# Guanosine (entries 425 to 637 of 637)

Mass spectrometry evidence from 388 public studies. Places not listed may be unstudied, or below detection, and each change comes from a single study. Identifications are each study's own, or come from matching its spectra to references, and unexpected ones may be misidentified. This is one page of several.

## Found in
plant tissue (Stachyurus yunnanensis) | 1 study
cultured cells (Staphylococcus aureus) | 1 study
plant tissue (Stemona japonica) | 1 study
cultured cells (Streptococcus gordonii) | 1 study
cultured cells (Streptococcus oralis) | 1 study
liver (Sus scrofa) | 1 study
blood plasma (Tamiasciurus hudsonicus) | 1 study
whole plant (Taraxacum mongolicum) | 1 study
cultured cells (Thermococcus kodakarensis) | 1 study
cultured cells (Thermococcus sp. AM4) | 1 study
cultured cells (Toxoplasma gondii) | 1 study
tachyzoites (Toxoplasma gondii) | 1 study
bradyzoite tissue cysts (Toxoplasma gondii) | 1 study
several tissues (Triticum aestivum) | 1 study
grain (Triticum aestivum) | 1 study
flag leaf (Triticum aestivum) | 1 study
cultured cells (Veillonella parvula) | 1 study
cultured cells (Vibrio cholerae) | 1 study
tadpole (Xenopus tropicalis) | 1 study
tail (Xenopus tropicalis) | 1 study
whole tadpole (Xenopus tropicalis) | 1 study
several tissues (Zea mays) | 1 study
leaf (Zea mays) | 1 study
endosperm (Zea mays) | 1 study
kernel (Zea mays) | 1 study
edible part (Zea mays) | 1 study
gut (microbial community with Mus musculus) | 1 study
small intestine contents (microbial community with Mus musculus) | 1 study
cecal contents (microbial community with Mus musculus) | 1 study
stromatolite mat (microbial community) | 1 study
dental plaque (microbial community with Homo sapiens) | 1 study
open ocean surface seawater (microbial community) | 1 study
feces (microbial community with Canis lupus familiaris) | 1 study
deep chlorophyll maximum (microbial community) | 1 study
lake water column (microbial community) | 1 study
oceanic water column (microbial community) | 1 study

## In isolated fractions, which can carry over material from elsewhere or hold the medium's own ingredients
culture medium (Homo sapiens) | 2 studies
culture medium (Mus musculus) | 2 studies
cultured cells, culture medium (Acutalibacter muris) | 1 study
cultured cells, culture medium (Akkermansia muciniphila) | 1 study
egg, polar extract (Apis mellifera) | 1 study
cultured cells, culture medium (Bacteroides caecimuris) | 1 study
cultured cells, culture medium (Eggerthella lenta) | 1 study
cultured cells, culture medium (Escherichia coli) | 1 study
breast milk, fat fraction (Homo sapiens) | 1 study
breast milk, skim fraction (Homo sapiens) | 1 study
HT-29 cells, culture medium (Homo sapiens) | 1 study
Caco-2 cells, culture medium (Homo sapiens) | 1 study
cardiac fibroblasts, culture medium (Homo sapiens) | 1 study
induced neural stem cells, culture medium (Homo sapiens) | 1 study
BT-474 cells, culture medium (Homo sapiens) | 1 study
cultured cells, culture medium (Muribaculum intestinale) | 1 study
heart interstitial fluid, interstitial fluid (Mus musculus) | 1 study
kidney interstitial fluid, interstitial fluid (Mus musculus) | 1 study
liver interstitial fluid, interstitial fluid (Mus musculus) | 1 study
lung interstitial fluid, interstitial fluid (Mus musculus) | 1 study
mesenchymal stem cells, cytosol (Mus musculus) | 1 study
mesenchymal stem cells, mitochondria (Mus musculus) | 1 study
cultured cells, mRNA-enriched RNA (Thermococcus sp. AM4) | 1 study
cultured cells, culture medium (Turicimonas muris) | 1 study
cultured cells, culture medium (Veillonella parvula) | 1 study
surface seawater, particulate matter (microbial community) | 1 study
reactor water, culture medium (microbial community) | 1 study

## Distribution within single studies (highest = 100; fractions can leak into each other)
Mus musculus: kidney 100, liver 78, heart 57, lung 12
Mus musculus: kidney interstitial fluid interstitial fluid 100, liver interstitial fluid interstitial fluid 41, heart interstitial fluid interstitial fluid 29, lung interstitial fluid interstitial fluid 2

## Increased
vemurafenib-resistant vs parental, in human A375 melanoma cells: 14× (n=4)
ascorbate vs no ascorbate (24 h), in unpaired adult female Schistosoma mansoni worms cultured in vitro: 3× (n=5)
Plasmodium chabaudi infection vs uninfected, in plasma of female NZO/HILtJ mice: 2.2× (n=10)
diabetic vs healthy, in serum of pet dogs: 1.6× (n=12)
Plasmodium falciparum malaria vs before infection, in serum of children: 2.2× (n=99)
conventional microbiota vs germ-free, in serum of adult male Swiss Webster mice: 6.2× (n=3)
Crohn's disease vs healthy control, in serum of human adults: 2.4× (n=32)
STZ plus high-fat diet (STAM) vs control at 10 weeks of age, in serum of male C57BL/6 STAM-model mice at 10 weeks of age: 2.2× (n=5)
200 nM Bxa protein vs buffer control, in culture medium of human Caco-2 cells: 3.3× (n=3)
Th17 conditions vs no added cytokines, wild type, in in vitro differentiated CD4+ T cells from wild-type C57BL/6 mice: 65× (n=3)
vancomycin vs placebo, both on high-fat diet, in cecal contents of 129S1/SvImJ mice: 8.5× (n=4)
vancomycin vs placebo, both on high-fat diet, in cecal contents of C57BL/6J mice: 14× (n=4)
9 Gy irradiation vs not irradiated, both after saline infusion, in colon of mice: 2.7× (n=4)
11 Gy irradiation vs not irradiated, both after saline infusion, in colon of mice: 4.2× (n=4)
histone H3 H113N mutant vs wild type, in Saccharomyces cerevisiae cells grown in synthetic complete medium: 2.3× (n=5)
Bacteroides caecimuris culture vs uninoculated medium, in culture supernatant of Bacteroides caecimuris grown anaerobically in modified BHI broth vs uninoculated modified BHI broth processed like culture supernatants: 1.9× (n=4)
4 h methionine removal vs 0 h (methionine-supplemented), in met6 knockout Saccharomyces cerevisiae CEN.PK cells: 19× (n=3)
15 h methionine removal vs 0 h (methionine-supplemented), in met6 knockout Saccharomyces cerevisiae CEN.PK cells: 8.8× (n=3)
0.15 mM MnCl2 for 60 min vs untreated, yqgC sodA deletion, in Bacillus subtilis CU1065 cells grown in LB: 3.1× (n=3)
48 h vs 6 h of growth in Gifu-R medium, in anaerobic liquid cultures of Eggerthella lenta (cells and medium): 1.7× (n=3)
48 h vs 6 h of growth in Mega-R medium, in anaerobic liquid cultures of Eggerthella lenta (cells and medium): 1.7× (n=3)
zinc gluconate treatment vs untreated, in esophageal epithelium of ESCC-bearing zinc-deficient male rats: 3× (n=7)
clindamycin with placebo (end of 21-day treatment) vs baseline, in feces of healthy adult domestic shorthair research cats: 14× (n=4)
iron dextran infusion vs saline infusion, in feces of mice: 1.7× (n=27)
week 4 vs week 1 after diagnosis, in stool of people with primary Clostridioides difficile infection: 2.8× (n=36)
age 24 months vs birth, in feces of infants and young children: 2× (n=40)
high temperature vs control temperature, 7 days, in flag leaves of bread wheat cultivar Sonalika: 1.8× (n=6)
aged (28 months) vs young (8 weeks), in gastrocnemius muscle of male C57BL/6J mice: 1.8× (n=5)
male vs female gonads, in gonads of adult male Palaemon serratus prawns vs gonads of adult female Palaemon serratus prawns: 3.2× (n=10)
CHCHD10 S55L mutant vs wild type at 125 days, in heart tissue of mice: 1.9× (n=6)
CHCHD10 S55L mutant vs wild type at 225 days, in heart tissue of mice: 2.9× (n=5)
CHCHD10 S59L/+ knock-in vs wild type, in heart of symptomatic mice: 2.6× (n=12)
R92W-TnT hypertrophic cardiomyopathy mutant vs control, in heart tissue of mice from the R92W-TnT hypertrophic cardiomyopathy model line: 1.7× (n=8)
Rev-erb alpha/beta cardiomyocyte knockout vs wild type, both harvested at ZT6, in heart ventricles of 10-week-old male mice: 1.8× (n=3)
IDH1 R132H vs empty vector, both with DMSO, in human HOG oligodendroglioma cells expressing IDH1 R132H vs human HOG oligodendroglioma cells expressing empty vector: 2.4× (n=8)
ML162 (10 µM, 2 h) vs DMSO, in human HT1080 cells: 2.8× (n=3)
ML210 (10 µM, 2 h) vs DMSO, in human HT1080 cells: 2.6× (n=3)
RSL3 (10 µM, 2 h) vs DMSO, in human HT1080 cells: 2.8× (n=3)
200 nM Bxa protein vs buffer control, in culture medium of human HT-29 cells: 7.9× (n=3)
SNAT2 knockout (no doxycycline) vs SNAT2 re-expressed (doxycycline), in mouse HY15549 iSNAT2 KPC pancreatic cancer cells (endogenous Slc38a2 deleted, dox-inducible human SLC38A2): 4.1× (n=5)
atovaquone (10x IC50, 2.5 h) vs untreated, drug-sensitive D6 strain, in trophozoite-stage Plasmodium falciparum-infected human red blood cells: 1.6× (n=3)
P. falciparum-infected vs uninfected red blood cells, both untreated, in magnetically purified Plasmodium falciparum 3D7 trophozoite-infected human red blood cells vs uninfected human red blood cells: 280× (n=3, technical repeats)
atovaquone (10x IC50, 2.5 h) vs untreated, in MACS-purified trophozoite-stage Plasmodium falciparum 3D7-infected human red blood cells: 2.4× (n=3)
AZD0156 (10x IC50, 2.5 h) vs no drug, in magnetically purified Plasmodium falciparum 3D7-infected red blood cells: 1.7× (n=3)
atovaquone (10x IC50, 2.5 h) vs no drug, in magnetically purified Plasmodium falciparum 3D7-infected red blood cells: 1.8× (n=3)
olaparib-resistant (T320) vs drug-naive parental, both off drug, in human Kuramochi ovarian cancer cells adapted to 320 uM olaparib vs human Kuramochi ovarian cancer cells, drug-naive parental: 8.8× (n=3)
iron dextran infusion vs saline infusion, without irradiation, in liver of adult mice: 1.9× (n=4)
high-fat diet with 1.5% BHA vs high-fat diet alone, in liver of adult male and female C57BL/6J mice: 1.6× (n=14)
fluid shear stress (10 pulses) vs unsheared suspension control, in human MDA-MB-231 breast cancer cells: 2.2× (n=4)
homocysteine medium (2 h) vs methionine medium, in human MDA-MB-468 breast cancer cells: 2.1× (n=4)
GF109203X vs vehicle, both at 2000 nM folic acid, in mouse erythroleukemia (MEL) cells: 14× (n=4)
GF109203X vs vehicle, both at 100 nM folic acid, in mouse erythroleukemia (MEL) cells: 86× (n=4)
hypoxia vs normoxia, in cytosolic fraction of mouse bone marrow mesenchymal stem cells, cultured: 5.1× (n=4)
hypoxia vs normoxia, in mitochondrial fraction of mouse bone marrow mesenchymal stem cells, cultured: 3.4× (n=4)
18:00 vs 06:00 sampling time, in particulate microbial community from surface seawater (15 m) of the North Pacific Subtropical Gyre: 1.9× (n=23)
red-eye pupae vs prepupae, in whole pupae of the alfalfa leafcutting bee Megachile rotundata: 4× (n=20)
7 Gy irradiation vs not irradiated, both iron-infused, in spleen of mice: 1.8× (n=5)
8 Gy irradiation vs not irradiated, both iron-infused, in spleen of mice: 3× (n=5)
9 Gy irradiation vs not irradiated, both iron-infused, in spleen of mice: 1.9× (n=5)
10 Gy irradiation vs not irradiated, both iron-infused, in spleen of mice: 1.9× (n=5)
11 Gy irradiation vs not irradiated, both iron-infused, in spleen of mice: 1.7× (n=5)
amoxicillin vs vehicle, in luminal contents of the stomach of C57BL/6 mice: 4.6× (n=6)
sodium fluoroacetate (500 µM, 3 d) vs solvent control, in Toxoplasma gondii tachyzoites grown in human myotube cultures and filter-purified: 2.2× (n=3)
last week before death vs more than 12 weeks before death, in urine of patients with lung cancer: 1.7× (n=26)
cows with metritis vs matched cows without metritis, on the day of metritis diagnosis, in uterine fluid of Holstein dairy cows: 2.6× (n=52)
human IMPDH2 S160del overexpression vs uninjected, in whole stage 41 Xenopus tropicalis tadpoles: 2.1× (n=5)
human IMPDH2 S160del vs wild-type human IMPDH2 overexpression, in whole stage 41 Xenopus tropicalis tadpoles: 2.6× (n=5)

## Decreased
Idh3b siRNA vs control siRNA, day 7 of differentiation, in mouse 3T3-L1 cells: 4.5× (n=3)
depression symptoms vs no depression symptoms, in postmenopausal women, in plasma of postmenopausal women: 2.7× (n=31)
STZ plus high-fat diet (STAM) vs control at 4 weeks of age, in serum of male C57BL/6 STAM-model mice at 4 weeks of age: 4.5× (n=5)
ad libitum vs isocaloric feeding, both non-cachectic C26, in serum of adult male CD2F1 mice bearing C26 colon carcinoma tumors: 1.6× (n=10)
IL-4 (20 ng/ml, 16 h) vs untreated, in wild-type, in bone marrow-derived macrophages from C57BL/6J mice: 4.5× (n=4)
bleomycin (1 week) vs saline, in bronchoalveolar lavage fluid of adult male C57BL/6 mice: 4.2× (n=6)
bleomycin (2 weeks) vs saline, in bronchoalveolar lavage fluid of adult male C57BL/6 mice: 3.4× (n=6)
40 uM Fasnall vs untreated, in human BT-474 breast cancer cells (intracellular metabolites): 2.4× (n=3)
metronidazole vs placebo, both on high-fat diet, in cecal contents of 129S6/SvEvTac mice: 3.8× (n=4)
five-member bacterial community vs germ-free, in cecal contents of adult male Swiss Webster mice: 3.2× (n=9)
six-member bacterial community vs germ-free, in cecal contents of adult male Swiss Webster mice: 3× (n=9)
conventional microbiota vs germ-free, in cecal contents of adult male Swiss Webster mice: 4.4× (n=3)
Bacteroides thetaiotaomicron mono-colonization vs germ-free, in cecal contents of adult male Swiss Webster mice: 4.4× (n=4); this study has 2 more such comparisons
simplified microbiota colonization vs germ-free, in cecum content of 12-week-old mice: 7.7× (n=8)
SPF microbiota colonization vs germ-free, in cecum content of 12-week-old mice: 4.4× (n=7)
fiber-rich vs fiber-free diet, both germ-free, in cecal contents of germ-free BALB/c mice: 1.7× (n=4)
14SM colonization vs germ-free, both on fiber-free diet, in cecal contents of BALB/c mice colonized with a 14-member synthetic human gut microbiota vs cecal contents of germ-free BALB/c mice: 8.6× (n=4)
14SM colonization vs germ-free, both on fiber-rich diet, in cecal contents of BALB/c mice colonized with a 14-member synthetic human gut microbiota vs cecal contents of germ-free BALB/c mice: 4.5× (n=4)
ampicillin vs vehicle, both with mock gavage, in cecum tissue of 8-week-old female C57BL/6J mice: 1.9× (n=5)
16 weeks vs 3 weeks old, in cerebellum of male and female C57BL/6NCrl mice: 1.7× (n=16)
16 weeks vs 3 weeks old, in cerebral cortex of male and female C57BL/6NCrl mice: 1.9× (n=16)
ridA knockout vs wild type, in Salmonella enterica cells grown in M9 minimal medium: 2.1× (n=6)
ridA Rid2 Rid7 triple knockout vs wild type, in Salmonella enterica cells grown in M9 minimal medium: 2.6× (n=6)
codY mutant vs wild type, 6 h, in Staphylococcus aureus UAMS-1 cells grown in TSB with 14 mM glucose: 4× (n=3)
Clostridium innocuum culture vs uninoculated medium, in culture supernatant of Clostridium innocuum grown anaerobically in modified BHI broth vs uninoculated modified BHI broth processed like culture supernatants: 550× (n=4)
Limosilactobacillus reuteri culture vs uninoculated medium, in culture supernatant of Lactobacillus reuteri grown anaerobically in modified BHI broth vs uninoculated modified BHI broth processed like culture supernatants: quantified only in Media control (n=4)
Enterococcus faecalis culture vs uninoculated medium, in culture supernatant of Enterococcus faecalis grown anaerobically in modified BHI broth vs uninoculated modified BHI broth processed like culture supernatants: 76× (n=4)
Acutalibacter muris culture vs uninoculated medium, in culture supernatant of Acutalibacter muris grown anaerobically in modified BHI broth vs uninoculated modified BHI broth processed like culture supernatants: 1.6× (n=4); this study has 3 more such comparisons
lactate plus nitrate vs lactate alone, in Veillonella parvula cells grown anaerobically in SK medium: 3× (n=3)
2 h after SAM withdrawal vs 0 h, in SAM1 SAM2 double-knockout Saccharomyces cerevisiae cells (CEN.PK): 3.2× (n=3)
15 h after SAM withdrawal vs 0 h, in SAM1 SAM2 double-knockout Saccharomyces cerevisiae cells (CEN.PK): 3.4× (n=3)
12 weeks of arginine or fluoride toothpaste vs baseline, caries-active, in supragingival dental plaque from caries-active adults: 1.9× (n=10)
Bacteroides acidifaciens colonization vs germ-free, in feces of germ-free C57BL/6 mice: 14× (n=4)
Clostridia consortium colonization vs germ-free, in feces of germ-free C57BL/6 mice: 6.3× (n=4)
Escherichia coli colonization vs germ-free, in feces of germ-free C57BL/6 mice: 28× (n=3)
six-member bacterial community vs germ-free, in feces of adult male Swiss Webster mice: 4.6× (n=3)
conventional microbiota vs germ-free, in feces of adult male Swiss Webster mice: 5.8× (n=3)
Bacteroides thetaiotaomicron mono-colonization vs germ-free, in feces of adult male Swiss Webster mice: 9.1× (n=4)
Clostridium sporogenes mono-colonization vs germ-free, in feces of adult male Swiss Webster mice: 21× (n=4)
Citrobacter portucalensis mono-colonization vs germ-free, in feces of adult male Swiss Webster mice: 15× (n=8)
age 2 months vs birth, in feces of infants and young children: 10× (n=40)
age 6 months vs birth, in feces of infants and young children: 6.3× (n=40)
Altered Schaedler flora colonization vs germ-free, in feces of adult male C57BL/6 mice: 890× (n=6)
specific pathogen free microbiota vs germ-free, in feces of adult male C57BL/6 mice: 2.5× (n=6)
MGB30 (24 h) vs untreated, in human HCT-116 colorectal cancer cells: 2.3× (n=4)
MGB32 (24 h) vs untreated, in human HCT-116 colorectal cancer cells: 2× (n=4)
anoxia (0.1% O2) vs hypoxia (2% O2), in human HCT-116 colorectal cancer cells, aqueous-phase metabolite extract: 2× (n=10)
paclitaxel (24 h) vs untreated, in human HCT-116 colorectal cancer cells: 1.6× (n=4)
LPS (1 mg/kg, 18 h) vs sham control, in hearts of aged (24-month-old) male C57BL/6J mice: 2.1× (n=5)
LPS (3 mg/kg, 18 h) vs sham control, in hearts of young adult (10-week-old) male C57BL/6J mice: 1.6× (n=6)
DON vs untreated, in HY19636 mouse pancreatic ductal adenocarcinoma cells: 2× (n=3)
DRP-104 vs untreated, in HY19636 mouse pancreatic ductal adenocarcinoma cells: 2.5× (n=3)
1000 nM methotrexate (24 h) vs vehicle, in human K562 cells: 5.4× (n=10)
100 nM folic acid vs 2,000 nM folic acid (6 days), in human K562 cells cultured in RPMI: 9.6× (n=4)
50 nM vs 2000 nM folic acid for 48 h, in human K562 cells: 2.1× (n=3)
0 nM vs 2000 nM folic acid for 48 h, in human K562 cells: 1.9× (n=3)
prenatal rapamycin vs vehicle in Tsc1 knockout, in kidneys of newborn (P0) mice: 2.2× (n=5)
low-nutrient diet vs standard diet, in control larvae, in whole wandering third-instar larvae of Drosophila melanogaster carrying daGAL4 driver only: 3.1× (n=5)
CDAHFD for 1 week vs standard chow diet, in liver of adult male C57BL/6J mice: 2.7× (n=6)
CDAHFD for 4 weeks vs standard chow diet, in liver of adult male C57BL/6J mice: 2.4× (n=6)
17 weeks (vehicle, 6 weeks) vs 11 weeks baseline, in liver of male ZDF rats: 1.6× (n=8)
CSF1-Fc vs saline, both after 24 h fast, in liver of adult male C57BL/6J mice: 2.7× (n=4)
db/db vs WT, both exposed to room air, in lungs of 10-week-old female db/db mice vs lungs of 10-week-old female WT C57BL/6J mice: 1.7× (n=8)
ozone vs air, both on control water, in lung tissue of adult male C57BL/6J mice: 2.4× (n=8)
ozone vs air, both on antibiotic water, in lung tissue of adult male C57BL/6J mice: 1.6× (n=7)
ischemic acute kidney injury (24 h) vs sham surgery (24 h), in lung of adult male C57BL/6 mice: 1.7× (n=10)
squamous cell carcinoma vs adenocarcinoma, in resected lung tumours from patients with lung cancer: 2× (n=16)
homocysteine medium (24 h) vs methionine medium, in human MDA-MB-468 breast cancer cells: 1.8× (n=4)
homocysteine medium (48 h) vs methionine medium, in human MDA-MB-468 breast cancer cells: 3.4× (n=4)
100 nM folic acid for 2 days vs 2,000 nM folic acid, in mouse erythroleukemia (MEL) cells in culture: 1.5× (n=4)
Leishmania donovani infection (12 h) vs uninfected, in human monocyte-derived macrophages differentiated with M-CSF: 19× (n=7)
Leishmania donovani infection (36 h) vs uninfected, in human monocyte-derived macrophages differentiated with M-CSF: 12× (n=5)
MITOx30 (25 µM, 12 h) vs vehicle, in human NCI/ADR-RES cancer cells: 1.7× (n=4)
Berkeley sickle cell disease model vs wild type, in spleen of aged C57BL/6 mice: 1.9× (n=8)
radiation plus nanoparticle therapy vs radiation alone, in Gr1-positive tumor-associated myeloid cells isolated by magnetic beads from brain tumors of glioma-bearing mice: 5.3× (n=3)

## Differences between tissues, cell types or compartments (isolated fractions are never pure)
ccRCC tumour vs adjacent normal kidney, both sampled intraoperatively in vivo, in Homo sapiens: 2.6× higher (n=5)
kidney vs liver, in Mus musculus: 2.8× higher (n=3)
lung vs heart, in Mus musculus: 3.6× lower (n=7)
lung vs heart interstitial fluid, in Mus musculus interstitial fluid: 10× lower (n=8)
175 m vs deep chlorophyll maximum, in suspended particulate matter from the North Pacific Subtropical Gyre collected on 0.2 um filters: 4.7× lower (n=33)
CNS vs spleen, on copper replete diet, in Homo sapiens: 3.1× lower (n=6)